PGAM2 (Phosphoglycerate mutase), Equus caballus

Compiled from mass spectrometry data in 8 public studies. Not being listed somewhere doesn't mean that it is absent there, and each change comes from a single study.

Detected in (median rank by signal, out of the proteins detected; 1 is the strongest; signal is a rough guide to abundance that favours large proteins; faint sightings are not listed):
left atrium [no. 16 of 3100 (3 studies, 16 to 43)]
right atrium [no. 40 of 3900 (2 studies, 17 to 64)]
left ventricle [no. 48 of 3600 (2 studies, 21 to 75)]
right ventricle [no. 64 of 4600 (1 study)]
sperm [no. 70 of 190 (2 studies, 53 to 88)]
seminal plasma [no. 120 of 550 (1 study)]
common digital extensor tendon [no. 540 of 3800 (1 study)]
deep digital flexor tendon [no. 570 of 3900 (1 study)]
superficial digital flexor tendon [no. 650 of 4600 (1 study)]

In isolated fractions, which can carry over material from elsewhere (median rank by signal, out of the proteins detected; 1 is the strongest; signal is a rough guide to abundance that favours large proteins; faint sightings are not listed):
blood plasma, depleted of abundant proteins [no. 240 of 930 (1 study)]